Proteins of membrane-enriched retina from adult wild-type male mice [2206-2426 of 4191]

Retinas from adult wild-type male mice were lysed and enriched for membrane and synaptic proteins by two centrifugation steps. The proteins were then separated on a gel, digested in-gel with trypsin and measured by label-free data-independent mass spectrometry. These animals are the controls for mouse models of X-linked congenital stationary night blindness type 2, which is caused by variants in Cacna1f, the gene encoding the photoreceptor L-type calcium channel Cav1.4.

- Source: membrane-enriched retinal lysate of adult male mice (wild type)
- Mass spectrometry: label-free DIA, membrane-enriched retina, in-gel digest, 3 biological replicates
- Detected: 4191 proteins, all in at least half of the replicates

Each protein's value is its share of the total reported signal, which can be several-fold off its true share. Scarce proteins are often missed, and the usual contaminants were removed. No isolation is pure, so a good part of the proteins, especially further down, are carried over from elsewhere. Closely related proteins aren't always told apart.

{"rank": 2206, "gene": "Tdrkh", "amount (ppm)": 52, "found_in": "3/3", "usual_location": "cytoplasm and mitochondrion"}
{"rank": 2207, "gene": "Vps33b", "amount (ppm)": 52, "found_in": "3/3", "usual_location": "late endosome membrane and lysosome"}
{"rank": 2208, "gene": "Yars2", "amount (ppm)": 52, "found_in": "3/3", "usual_location": "mitochondrion"}
{"rank": 2209, "gene": "Mat2a", "amount (ppm)": 51, "found_in": "3/3", "usual_location": ""}
{"rank": 2210, "gene": "Supt5h", "amount (ppm)": 51, "found_in": "3/3", "usual_location": "nucleus"}
{"rank": 2211, "gene": "Armc8", "amount (ppm)": 51, "found_in": "3/3", "usual_location": "nucleus and cytoplasm"}
{"rank": 2212, "gene": "Adgrb3", "amount (ppm)": 51, "found_in": "3/3", "usual_location": "cell membrane"}
{"rank": 2213, "gene": "Asap1", "amount (ppm)": 51, "found_in": "3/3", "usual_location": "cytoplasm and membrane"}
{"rank": 2214, "gene": "Ptprf", "amount (ppm)": 51, "found_in": "3/3", "usual_location": "membrane"}
{"rank": 2215, "gene": "Fam171b", "amount (ppm)": 51, "found_in": "3/3", "usual_location": "cytoplasmic granule and membrane"}
{"rank": 2216, "gene": "Hhatl", "amount (ppm)": 51, "found_in": "2/3", "usual_location": "endoplasmic reticulum"}
{"rank": 2217, "gene": "Stxbp2", "amount (ppm)": 51, "found_in": "3/3", "usual_location": ""}
{"rank": 2218, "gene": "Ptgr3", "amount (ppm)": 51, "found_in": "3/3", "usual_location": "peroxisome"}
{"rank": 2219, "gene": "Xrcc5", "amount (ppm)": 51, "found_in": "3/3", "usual_location": "nucleus and nucleolus"}
{"rank": 2220, "gene": "Meak7", "amount (ppm)": 51, "found_in": "3/3", "usual_location": "membrane and cytoplasm"}
{"rank": 2221, "gene": "Wdr48", "amount (ppm)": 51, "found_in": "3/3", "usual_location": "nucleus and cytoplasm"}
{"rank": 2222, "gene": "Nemf", "amount (ppm)": 51, "found_in": "3/3", "usual_location": "cytoplasm and cytosol"}
{"rank": 2223, "gene": "Dhrs13", "amount (ppm)": 51, "found_in": "3/3", "usual_location": "secreted"}
{"rank": 2224, "gene": "Adcy8", "amount (ppm)": 51, "found_in": "3/3", "usual_location": "cell membrane and basolateral cell membrane"}
{"rank": 2225, "gene": "Wdr11", "amount (ppm)": 51, "found_in": "3/3", "usual_location": "cytoplasm and cytoskeleton"}
{"rank": 2226, "gene": "Rbm25", "amount (ppm)": 51, "found_in": "3/3", "usual_location": "nucleus and cytoplasm"}
{"rank": 2227, "gene": "Nup93", "amount (ppm)": 51, "found_in": "3/3", "usual_location": "nucleus and nuclear pore complex"}
{"rank": 2228, "gene": "Npc1", "amount (ppm)": 51, "found_in": "3/3", "usual_location": "late endosome membrane and lysosome"}
{"rank": 2229, "gene": "Edil3", "amount (ppm)": 51, "found_in": "3/3", "usual_location": "secreted"}
{"rank": 2230, "gene": "B3galt6", "amount (ppm)": 51, "found_in": "3/3", "usual_location": "Golgi"}
{"rank": 2231, "gene": "Cnot3", "amount (ppm)": 51, "found_in": "3/3", "usual_location": "nucleus and cytoplasm"}
{"rank": 2232, "gene": "Ablim2", "amount (ppm)": 51, "found_in": "3/3", "usual_location": "cytoplasm"}
{"rank": 2233, "gene": "Plxna2", "amount (ppm)": 51, "found_in": "3/3", "usual_location": "cell membrane"}
{"rank": 2234, "gene": "Numa1", "amount (ppm)": 51, "found_in": "3/3", "usual_location": "nucleus and nucleoplasm"}
{"rank": 2235, "gene": "Tjp2", "amount (ppm)": 50, "found_in": "3/3", "usual_location": "cell junction and adherens junction"}
{"rank": 2236, "gene": "Nebl", "amount (ppm)": 50, "found_in": "3/3", "usual_location": "cytoplasm"}
{"rank": 2237, "gene": "Mrps23", "amount (ppm)": 50, "found_in": "3/3", "usual_location": "mitochondrion"}
{"rank": 2238, "gene": "Plekha7", "amount (ppm)": 50, "found_in": "3/3", "usual_location": "cell junction and adherens junction"}
{"rank": 2239, "gene": "Pnn", "amount (ppm)": 50, "found_in": "3/3", "usual_location": "nucleus and cell junction"}
{"rank": 2240, "gene": "Wdr81", "amount (ppm)": 50, "found_in": "3/3", "usual_location": "early endosome membrane and late endosome membrane"}
{"rank": 2241, "gene": "Hectd3", "amount (ppm)": 50, "found_in": "3/3", "usual_location": "cytoplasm and perinuclear region"}
{"rank": 2242, "gene": "Tex10", "amount (ppm)": 50, "found_in": "3/3", "usual_location": "nucleus and nucleolus"}
{"rank": 2243, "gene": "Plppr4", "amount (ppm)": 50, "found_in": "3/3", "usual_location": "postsynaptic density membrane"}
{"rank": 2244, "gene": "Trnt1", "amount (ppm)": 50, "found_in": "3/3", "usual_location": "mitochondrion and cytoplasm"}
{"rank": 2245, "gene": "Clcn3", "amount (ppm)": 50, "found_in": "3/3", "usual_location": "cytoplasmic vesicle and secretory vesicle membrane"}
{"rank": 2246, "gene": "Snu13", "amount (ppm)": 50, "found_in": "3/3", "usual_location": "nucleus and nucleolus"}
{"rank": 2247, "gene": "Evl", "amount (ppm)": 50, "found_in": "3/3", "usual_location": "cytoplasm and cytoskeleton"}
{"rank": 2248, "gene": "Naca", "amount (ppm)": 50, "found_in": "3/3", "usual_location": "cytoplasm and nucleus"}
{"rank": 2249, "gene": "Celsr2", "amount (ppm)": 50, "found_in": "3/3", "usual_location": "cell membrane"}
{"rank": 2250, "gene": "Txnrd1", "amount (ppm)": 50, "found_in": "3/3", "usual_location": "cytoplasm"}
{"rank": 2251, "gene": "Galnt2", "amount (ppm)": 50, "found_in": "3/3", "usual_location": "Golgi and secreted"}
{"rank": 2252, "gene": "Arfgef1", "amount (ppm)": 50, "found_in": "3/3", "usual_location": "cytoplasm and perinuclear region"}
{"rank": 2253, "gene": "Aplp2", "amount (ppm)": 50, "found_in": "3/3", "usual_location": "cell membrane and nucleus"}
{"rank": 2254, "gene": "Sts", "amount (ppm)": 50, "found_in": "3/3", "usual_location": "microsome membrane and endoplasmic reticulum"}
{"rank": 2255, "gene": "Faah", "amount (ppm)": 50, "found_in": "3/3", "usual_location": "endoplasmic reticulum and Golgi"}
{"rank": 2256, "gene": "Col1a1", "amount (ppm)": 50, "found_in": "3/3", "usual_location": "secreted and extracellular space"}
{"rank": 2257, "gene": "Slc12a9", "amount (ppm)": 50, "found_in": "3/3", "usual_location": "cell membrane and lysosome"}
{"rank": 2258, "gene": "Grin1", "amount (ppm)": 50, "found_in": "3/3", "usual_location": "cell membrane and postsynaptic cell membrane"}
{"rank": 2259, "gene": "Ptpa", "amount (ppm)": 50, "found_in": "3/3", "usual_location": "cytoplasm and nucleus"}
{"rank": 2260, "gene": "Tctn1", "amount (ppm)": 49, "found_in": "3/3", "usual_location": "cytoplasm and cytoskeleton"}
{"rank": 2261, "gene": "Erich5", "amount (ppm)": 49, "found_in": "3/3", "usual_location": ""}
{"rank": 2262, "gene": "Kcnma1", "amount (ppm)": 49, "found_in": "3/3", "usual_location": "cell membrane"}
{"rank": 2263, "gene": "Zmym4", "amount (ppm)": 49, "found_in": "3/3", "usual_location": ""}
{"rank": 2264, "gene": "Smchd1", "amount (ppm)": 49, "found_in": "3/3", "usual_location": "chromosome"}
{"rank": 2265, "gene": "Gys1", "amount (ppm)": 49, "found_in": "3/3", "usual_location": ""}
{"rank": 2266, "gene": "Pdk3", "amount (ppm)": 49, "found_in": "3/3", "usual_location": "mitochondrion"}
{"rank": 2267, "gene": "Prkg1", "amount (ppm)": 49, "found_in": "3/3", "usual_location": "cytoplasm"}
{"rank": 2268, "gene": "Nudc", "amount (ppm)": 49, "found_in": "3/3", "usual_location": "cytoplasm and cytoskeleton"}
{"rank": 2269, "gene": "Nucb2", "amount (ppm)": 49, "found_in": "3/3", "usual_location": "cytoplasm and perikaryon"}
{"rank": 2270, "gene": "Cdc42bpb", "amount (ppm)": 49, "found_in": "3/3", "usual_location": "cytoplasm and cell membrane"}
{"rank": 2271, "gene": "Podxl2", "amount (ppm)": 49, "found_in": "3/3", "usual_location": "membrane"}
{"rank": 2272, "gene": "Mest", "amount (ppm)": 49, "found_in": "3/3", "usual_location": "endoplasmic reticulum"}
{"rank": 2273, "gene": "Nwd2", "amount (ppm)": 49, "found_in": "3/3", "usual_location": ""}
{"rank": 2274, "gene": "Plch1", "amount (ppm)": 49, "found_in": "3/3", "usual_location": "cytoplasm and membrane"}
{"rank": 2275, "gene": "Golt1b", "amount (ppm)": 49, "found_in": "3/3", "usual_location": "Golgi"}
{"rank": 2276, "gene": "Sqor", "amount (ppm)": 49, "found_in": "3/3", "usual_location": "mitochondrion"}
{"rank": 2277, "gene": "Aup1", "amount (ppm)": 49, "found_in": "3/3", "usual_location": "endoplasmic reticulum and lipid droplet"}
{"rank": 2278, "gene": "Nampt", "amount (ppm)": 49, "found_in": "3/3", "usual_location": "nucleus and cytoplasm"}
{"rank": 2279, "gene": "Tns2", "amount (ppm)": 49, "found_in": "3/3", "usual_location": "cell junction and focal adhesion"}
{"rank": 2280, "gene": "Cox15", "amount (ppm)": 49, "found_in": "3/3", "usual_location": "mitochondrion"}
{"rank": 2281, "gene": "Lamtor1", "amount (ppm)": 49, "found_in": "3/3", "usual_location": "lysosome and late endosome membrane"}
{"rank": 2282, "gene": "Farp1", "amount (ppm)": 49, "found_in": "3/3", "usual_location": "cell membrane and synapse"}
{"rank": 2283, "gene": "Gorasp2", "amount (ppm)": 49, "found_in": "3/3", "usual_location": "Golgi and endoplasmic reticulum"}
{"rank": 2284, "gene": "Prpf40a", "amount (ppm)": 49, "found_in": "3/3", "usual_location": "nucleus"}
{"rank": 2285, "gene": "Arhgef7", "amount (ppm)": 49, "found_in": "3/3", "usual_location": "cell junction and focal adhesion"}
{"rank": 2286, "gene": "Prnp", "amount (ppm)": 49, "found_in": "3/3", "usual_location": "cell membrane and Golgi"}
{"rank": 2287, "gene": "Tsr1", "amount (ppm)": 49, "found_in": "3/3", "usual_location": "nucleus and nucleolus"}
{"rank": 2288, "gene": "Srcin1", "amount (ppm)": 49, "found_in": "3/3", "usual_location": "cytoplasm and cytoskeleton"}
{"rank": 2289, "gene": "Ubxn6", "amount (ppm)": 49, "found_in": "3/3", "usual_location": "cytoplasm and cytosol"}
{"rank": 2290, "gene": "Bzw2", "amount (ppm)": 49, "found_in": "3/3", "usual_location": "cytoplasm"}
{"rank": 2291, "gene": "Rbm8a", "amount (ppm)": 49, "found_in": "3/3", "usual_location": "nucleus and cytoplasm"}
{"rank": 2292, "gene": "Itm2b", "amount (ppm)": 49, "found_in": "3/3", "usual_location": "Golgi and cell membrane"}
{"rank": 2293, "gene": "Rngtt", "amount (ppm)": 49, "found_in": "3/3", "usual_location": "nucleus"}
{"rank": 2294, "gene": "Taok3", "amount (ppm)": 49, "found_in": "3/3", "usual_location": "cytoplasm and cell membrane"}
{"rank": 2295, "gene": "Creld1", "amount (ppm)": 49, "found_in": "3/3", "usual_location": "membrane"}
{"rank": 2296, "gene": "Ndufaf2", "amount (ppm)": 49, "found_in": "3/3", "usual_location": "mitochondrion"}
{"rank": 2297, "gene": "Mfap1a/Mfap1b", "amount (ppm)": 49, "found_in": "3/3", "usual_location": "nucleus"}
{"rank": 2298, "gene": "Mrpl38", "amount (ppm)": 48, "found_in": "3/3", "usual_location": "mitochondrion"}
{"rank": 2299, "gene": "Ech1", "amount (ppm)": 48, "found_in": "3/3", "usual_location": "mitochondrion and peroxisome"}
{"rank": 2300, "gene": "Eif5a", "amount (ppm)": 48, "found_in": "3/3", "usual_location": "cytoplasm and nucleus"}
{"rank": 2301, "gene": "Cdc42bpa", "amount (ppm)": 48, "found_in": "3/3", "usual_location": "cytoplasm and cell projection"}
{"rank": 2302, "gene": "Adcy2", "amount (ppm)": 48, "found_in": "3/3", "usual_location": "membrane and cell membrane"}
{"rank": 2303, "gene": "Vps51", "amount (ppm)": 48, "found_in": "3/3", "usual_location": "Golgi and recycling endosome"}
{"rank": 2304, "gene": "Slc25a44", "amount (ppm)": 48, "found_in": "3/3", "usual_location": "mitochondrion"}
{"rank": 2305, "gene": "Slc14a1", "amount (ppm)": 48, "found_in": "3/3", "usual_location": "cell membrane and basolateral cell membrane"}
{"rank": 2306, "gene": "Aatk", "amount (ppm)": 48, "found_in": "3/3", "usual_location": "membrane and cytoplasm"}
{"rank": 2307, "gene": "Tnks1bp1", "amount (ppm)": 48, "found_in": "3/3", "usual_location": "nucleus and cytoplasm"}
{"rank": 2308, "gene": "Acbd5", "amount (ppm)": 48, "found_in": "3/3", "usual_location": "peroxisome"}
{"rank": 2309, "gene": "C2cd5", "amount (ppm)": 48, "found_in": "3/3", "usual_location": "cytoplasmic vesicle membrane and cytoplasm"}
{"rank": 2310, "gene": "Uqcc2", "amount (ppm)": 48, "found_in": "3/3", "usual_location": "mitochondrion"}
{"rank": 2311, "gene": "Dpp3", "amount (ppm)": 48, "found_in": "3/3", "usual_location": "cytoplasm and cytosol"}
{"rank": 2312, "gene": "Slc1a4", "amount (ppm)": 48, "found_in": "3/3", "usual_location": "membrane and melanosome"}
{"rank": 2313, "gene": "Pes1", "amount (ppm)": 48, "found_in": "3/3", "usual_location": "nucleus and nucleolus"}
{"rank": 2314, "gene": "Dnajc10", "amount (ppm)": 48, "found_in": "3/3", "usual_location": "endoplasmic reticulum"}
{"rank": 2315, "gene": "Gng2", "amount (ppm)": 48, "found_in": "3/3", "usual_location": "cell membrane"}
{"rank": 2316, "gene": "Xpnpep1", "amount (ppm)": 48, "found_in": "3/3", "usual_location": "cytoplasm and cytosol"}
{"rank": 2317, "gene": "Nefm", "amount (ppm)": 48, "found_in": "3/3", "usual_location": "cytoplasm and cytoskeleton"}
{"rank": 2318, "gene": "Mtmr6", "amount (ppm)": 48, "found_in": "3/3", "usual_location": "cytoplasm and endoplasmic reticulum"}
{"rank": 2319, "gene": "Pcdhb14", "amount (ppm)": 48, "found_in": "3/3", "usual_location": "cell membrane"}
{"rank": 2320, "gene": "Pfdn2", "amount (ppm)": 48, "found_in": "3/3", "usual_location": "nucleus and cytoplasm"}
{"rank": 2321, "gene": "Oxa1l", "amount (ppm)": 48, "found_in": "3/3", "usual_location": "mitochondrion"}
{"rank": 2322, "gene": "Rbm27", "amount (ppm)": 48, "found_in": "3/3", "usual_location": "cytoplasm and nucleus"}
{"rank": 2323, "gene": "Zc3h11a", "amount (ppm)": 48, "found_in": "3/3", "usual_location": "nucleus"}
{"rank": 2324, "gene": "Fn3krp", "amount (ppm)": 48, "found_in": "3/3", "usual_location": ""}
{"rank": 2325, "gene": "Ermn", "amount (ppm)": 48, "found_in": "3/3", "usual_location": "cytoplasm and cytoskeleton"}
{"rank": 2326, "gene": "Ddhd1", "amount (ppm)": 48, "found_in": "3/3", "usual_location": "cytoplasm"}
{"rank": 2327, "gene": "Mff", "amount (ppm)": 48, "found_in": "3/3", "usual_location": "mitochondrion and peroxisome"}
{"rank": 2328, "gene": "Ccdc9", "amount (ppm)": 48, "found_in": "3/3", "usual_location": ""}
{"rank": 2329, "gene": "Crybb2", "amount (ppm)": 48, "found_in": "3/3", "usual_location": ""}
{"rank": 2330, "gene": "Gnl1", "amount (ppm)": 48, "found_in": "3/3", "usual_location": ""}
{"rank": 2331, "gene": "Aars2", "amount (ppm)": 48, "found_in": "3/3", "usual_location": "mitochondrion"}
{"rank": 2332, "gene": "Spns1", "amount (ppm)": 47, "found_in": "3/3", "usual_location": "lysosome"}
{"rank": 2333, "gene": "Tdrd3", "amount (ppm)": 47, "found_in": "3/3", "usual_location": "cytoplasm and nucleus"}
{"rank": 2334, "gene": "Trim9", "amount (ppm)": 47, "found_in": "3/3", "usual_location": "cytoplasm and cell projection"}
{"rank": 2335, "gene": "Nvl", "amount (ppm)": 47, "found_in": "3/3", "usual_location": "nucleus and nucleolus"}
{"rank": 2336, "gene": "Mrps27", "amount (ppm)": 47, "found_in": "3/3", "usual_location": "cytoplasm and mitochondrion"}
{"rank": 2337, "gene": "Rnpep", "amount (ppm)": 47, "found_in": "3/3", "usual_location": "secreted"}
{"rank": 2338, "gene": "Timm29", "amount (ppm)": 47, "found_in": "3/3", "usual_location": "mitochondrion"}
{"rank": 2339, "gene": "Hsd17b11", "amount (ppm)": 47, "found_in": "3/3", "usual_location": "endoplasmic reticulum and lipid droplet"}
{"rank": 2340, "gene": "Chtop", "amount (ppm)": 47, "found_in": "3/3", "usual_location": "nucleus and nucleolus"}
{"rank": 2341, "gene": "Dgki", "amount (ppm)": 47, "found_in": "3/3", "usual_location": "cell projection and axon"}
{"rank": 2342, "gene": "Lmna", "amount (ppm)": 47, "found_in": "3/3", "usual_location": "nucleus and nucleoplasm"}
{"rank": 2343, "gene": "Kcna3", "amount (ppm)": 47, "found_in": "3/3", "usual_location": "cell membrane"}
{"rank": 2344, "gene": "Mrps22", "amount (ppm)": 47, "found_in": "3/3", "usual_location": "mitochondrion"}
{"rank": 2345, "gene": "Clic1", "amount (ppm)": 47, "found_in": "3/3", "usual_location": "nucleus and cytoplasm"}
{"rank": 2346, "gene": "Serpina1a/Serpina1c/Serpina1d", "amount (ppm)": 47, "found_in": "3/3", "usual_location": "secreted"}
{"rank": 2347, "gene": "Znf385b", "amount (ppm)": 47, "found_in": "3/3", "usual_location": "nucleus"}
{"rank": 2348, "gene": "Cyth2", "amount (ppm)": 47, "found_in": "3/3", "usual_location": "cell membrane and cytoplasm"}
{"rank": 2349, "gene": "Mindy1", "amount (ppm)": 47, "found_in": "3/3", "usual_location": ""}
{"rank": 2350, "gene": "Trappc14", "amount (ppm)": 47, "found_in": "3/3", "usual_location": "cytoplasm and cytoskeleton"}
{"rank": 2351, "gene": "Gabra3", "amount (ppm)": 47, "found_in": "3/3", "usual_location": "postsynaptic cell membrane and cell membrane"}
{"rank": 2352, "gene": "Ca5b", "amount (ppm)": 47, "found_in": "3/3", "usual_location": "mitochondrion"}
{"rank": 2353, "gene": "Mtfr1l", "amount (ppm)": 47, "found_in": "3/3", "usual_location": "mitochondrion"}
{"rank": 2354, "gene": "Dglucy", "amount (ppm)": 47, "found_in": "3/3", "usual_location": "mitochondrion"}
{"rank": 2355, "gene": "Stom", "amount (ppm)": 47, "found_in": "3/3", "usual_location": "cell membrane and cytoplasm"}
{"rank": 2356, "gene": "Stub1", "amount (ppm)": 47, "found_in": "3/3", "usual_location": "cytoplasm and nucleus"}
{"rank": 2357, "gene": "Galk2", "amount (ppm)": 47, "found_in": "3/3", "usual_location": ""}
{"rank": 2358, "gene": "G6pc3", "amount (ppm)": 47, "found_in": "3/3", "usual_location": "endoplasmic reticulum"}
{"rank": 2359, "gene": "Grb2", "amount (ppm)": 47, "found_in": "3/3", "usual_location": "nucleus and cytoplasm"}
{"rank": 2360, "gene": "Cdkn2aip", "amount (ppm)": 47, "found_in": "3/3", "usual_location": "nucleus and nucleoplasm"}
{"rank": 2361, "gene": "Elmod1", "amount (ppm)": 47, "found_in": "3/3", "usual_location": ""}
{"rank": 2362, "gene": "Pigt", "amount (ppm)": 47, "found_in": "3/3", "usual_location": "endoplasmic reticulum"}
{"rank": 2363, "gene": "Ablim1", "amount (ppm)": 47, "found_in": "3/3", "usual_location": "cytoplasm and cytoskeleton"}
{"rank": 2364, "gene": "Insr", "amount (ppm)": 47, "found_in": "3/3", "usual_location": "cell membrane and recycling endosome membrane"}
{"rank": 2365, "gene": "Lztfl1", "amount (ppm)": 46, "found_in": "3/3", "usual_location": "cytoplasm"}
{"rank": 2366, "gene": "Ajm1", "amount (ppm)": 46, "found_in": "3/3", "usual_location": "apical cell membrane and cell projection"}
{"rank": 2367, "gene": "Abca3", "amount (ppm)": 46, "found_in": "3/3", "usual_location": "endosome and multivesicular body membrane"}
{"rank": 2368, "gene": "Atg7", "amount (ppm)": 46, "found_in": "3/3", "usual_location": "cytoplasm and preautophagosomal structure"}
{"rank": 2369, "gene": "Slc18a3", "amount (ppm)": 46, "found_in": "3/3", "usual_location": "cytoplasmic vesicle and secretory vesicle"}
{"rank": 2370, "gene": "Rad23b", "amount (ppm)": 46, "found_in": "3/3", "usual_location": "nucleus and cytoplasm"}
{"rank": 2371, "gene": "Arhgap26", "amount (ppm)": 46, "found_in": "3/3", "usual_location": "cell junction and focal adhesion"}
{"rank": 2372, "gene": "Stxbp6", "amount (ppm)": 46, "found_in": "3/3", "usual_location": "cytoplasm and membrane"}
{"rank": 2373, "gene": "Tmem237", "amount (ppm)": 46, "found_in": "3/3", "usual_location": "membrane and cell projection"}
{"rank": 2374, "gene": "Rnf214", "amount (ppm)": 46, "found_in": "3/3", "usual_location": ""}
{"rank": 2375, "gene": "Atxn2", "amount (ppm)": 46, "found_in": "3/3", "usual_location": "cytoplasm"}
{"rank": 2376, "gene": "Rd3", "amount (ppm)": 46, "found_in": "3/3", "usual_location": "cell projection and cilium"}
{"rank": 2377, "gene": "Nlgn4l", "amount (ppm)": 46, "found_in": "3/3", "usual_location": "cell membrane and postsynaptic cell membrane"}
{"rank": 2378, "gene": "Ube2j1", "amount (ppm)": 46, "found_in": "3/3", "usual_location": "endoplasmic reticulum"}
{"rank": 2379, "gene": "Kpna2", "amount (ppm)": 46, "found_in": "3/3", "usual_location": "cytoplasm and nucleus"}
{"rank": 2380, "gene": "Ppp1r12a", "amount (ppm)": 46, "found_in": "3/3", "usual_location": "cytoplasm and cytoskeleton"}
{"rank": 2381, "gene": "Rab3gap1", "amount (ppm)": 46, "found_in": "3/3", "usual_location": "cytoplasm and endoplasmic reticulum"}
{"rank": 2382, "gene": "Sv2c", "amount (ppm)": 46, "found_in": "3/3", "usual_location": "cytoplasmic vesicle and secretory vesicle"}
{"rank": 2383, "gene": "Ddx56", "amount (ppm)": 46, "found_in": "3/3", "usual_location": "nucleus and nucleolus"}
{"rank": 2384, "gene": "Cplx3", "amount (ppm)": 46, "found_in": "3/3", "usual_location": "synapse and cell membrane"}
{"rank": 2385, "gene": "Unc13c", "amount (ppm)": 46, "found_in": "3/3", "usual_location": "cytoplasm and membrane"}
{"rank": 2386, "gene": "Nae1", "amount (ppm)": 46, "found_in": "3/3", "usual_location": "cell membrane"}
{"rank": 2387, "gene": "Mtif2", "amount (ppm)": 46, "found_in": "3/3", "usual_location": "mitochondrion"}
{"rank": 2388, "gene": "Chm", "amount (ppm)": 46, "found_in": "3/3", "usual_location": "cytoplasm and cytosol"}
{"rank": 2389, "gene": "Itga3", "amount (ppm)": 46, "found_in": "3/3", "usual_location": "cell membrane and cell projection"}
{"rank": 2390, "gene": "Tbrg4", "amount (ppm)": 46, "found_in": "3/3", "usual_location": "mitochondrion"}
{"rank": 2391, "gene": "Ado", "amount (ppm)": 46, "found_in": "3/3", "usual_location": ""}
{"rank": 2392, "gene": "Tmem126a", "amount (ppm)": 46, "found_in": "3/3", "usual_location": "mitochondrion"}
{"rank": 2393, "gene": "Trio", "amount (ppm)": 46, "found_in": "3/3", "usual_location": "cytoplasm and cell projection"}
{"rank": 2394, "gene": "Vcl", "amount (ppm)": 45, "found_in": "3/3", "usual_location": "cell membrane and cell junction"}
{"rank": 2395, "gene": "Cnst", "amount (ppm)": 45, "found_in": "3/3", "usual_location": "cell membrane and Golgi"}
{"rank": 2396, "gene": "Ube3a", "amount (ppm)": 45, "found_in": "3/3", "usual_location": "cytoplasm and nucleus"}
{"rank": 2397, "gene": "Osbp", "amount (ppm)": 45, "found_in": "3/3", "usual_location": "cytoplasm and cytosol"}
{"rank": 2398, "gene": "Ssrp1", "amount (ppm)": 45, "found_in": "3/3", "usual_location": "nucleus and chromosome"}
{"rank": 2399, "gene": "Cpd", "amount (ppm)": 45, "found_in": "3/3", "usual_location": "cell membrane"}
{"rank": 2400, "gene": "Ddx24", "amount (ppm)": 45, "found_in": "3/3", "usual_location": "cytoplasm and nucleus"}
{"rank": 2401, "gene": "Xpo7", "amount (ppm)": 45, "found_in": "3/3", "usual_location": "cytoplasm and nucleus"}
{"rank": 2402, "gene": "Tns3", "amount (ppm)": 45, "found_in": "3/3", "usual_location": "cell junction and focal adhesion"}
{"rank": 2403, "gene": "Ddx3y", "amount (ppm)": 45, "found_in": "3/3", "usual_location": "cytoplasm and nucleus"}
{"rank": 2404, "gene": "H1-5", "amount (ppm)": 45, "found_in": "3/3", "usual_location": "nucleus and chromosome"}
{"rank": 2405, "gene": "Rap1gap", "amount (ppm)": 45, "found_in": "3/3", "usual_location": "Golgi"}
{"rank": 2406, "gene": "Adar", "amount (ppm)": 45, "found_in": "3/3", "usual_location": "cytoplasm and nucleus"}
{"rank": 2407, "gene": "Elp2", "amount (ppm)": 45, "found_in": "3/3", "usual_location": "cytoplasm and nucleus"}
{"rank": 2408, "gene": "Hmox2", "amount (ppm)": 45, "found_in": "3/3", "usual_location": "microsome membrane and endoplasmic reticulum"}
{"rank": 2409, "gene": "Arfgap2", "amount (ppm)": 45, "found_in": "3/3", "usual_location": "cytoplasm and Golgi"}
{"rank": 2410, "gene": "Cd2bp2", "amount (ppm)": 45, "found_in": "3/3", "usual_location": "cytoplasm and nucleus"}
{"rank": 2411, "gene": "Cdc42ep4", "amount (ppm)": 45, "found_in": "3/3", "usual_location": "endomembrane system and cytoplasm"}
{"rank": 2412, "gene": "Hs2st1", "amount (ppm)": 45, "found_in": "3/3", "usual_location": "Golgi"}
{"rank": 2413, "gene": "Lmtk3", "amount (ppm)": 45, "found_in": "3/3", "usual_location": "membrane and cell projection"}
{"rank": 2414, "gene": "Sphkap", "amount (ppm)": 45, "found_in": "3/3", "usual_location": "cytoplasm"}
{"rank": 2415, "gene": "Pkd2", "amount (ppm)": 45, "found_in": "3/3", "usual_location": "cell projection and cilium membrane"}
{"rank": 2416, "gene": "Tmem94", "amount (ppm)": 45, "found_in": "3/3", "usual_location": "endoplasmic reticulum"}
{"rank": 2417, "gene": "Nrdc", "amount (ppm)": 45, "found_in": "3/3", "usual_location": "mitochondrion and cell projection"}
{"rank": 2418, "gene": "Papola", "amount (ppm)": 45, "found_in": "3/3", "usual_location": "nucleus"}
{"rank": 2419, "gene": "Tomm40l", "amount (ppm)": 45, "found_in": "3/3", "usual_location": "mitochondrion"}
{"rank": 2420, "gene": "Ppp1r21", "amount (ppm)": 45, "found_in": "3/3", "usual_location": "early endosome"}
{"rank": 2421, "gene": "Isg15", "amount (ppm)": 45, "found_in": "3/3", "usual_location": "cytoplasm and secreted"}
{"rank": 2422, "gene": "Pnkd", "amount (ppm)": 45, "found_in": "3/3", "usual_location": "cell membrane and mitochondrion"}
{"rank": 2423, "gene": "Myg1", "amount (ppm)": 45, "found_in": "3/3", "usual_location": "nucleus and nucleoplasm"}
{"rank": 2424, "gene": "Csnk1d", "amount (ppm)": 45, "found_in": "3/3", "usual_location": "cytoplasm and nucleus"}
{"rank": 2425, "gene": "Gcat", "amount (ppm)": 45, "found_in": "3/3", "usual_location": "mitochondrion and nucleus"}
{"rank": 2426, "gene": "Mark2", "amount (ppm)": 45, "found_in": "3/3", "usual_location": "cell membrane and lateral cell membrane"}